SURF1 – SURF1-like protein in Chlorocebus sabaeus

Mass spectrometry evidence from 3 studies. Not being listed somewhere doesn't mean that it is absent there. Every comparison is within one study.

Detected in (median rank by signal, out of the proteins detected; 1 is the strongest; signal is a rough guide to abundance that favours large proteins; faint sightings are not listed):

* Vero E6 cells [rank 2500 of 5100 (2 studies, 1300 to 3800)]
* COS-7 cells [rank 4000 of 7900 (1 study)]
* Vero E6 cells (Chlorocebus sabaeus with Severe acute respiratory syndrome coronavirus 2) [rank 3900 of 6100 (1 study)]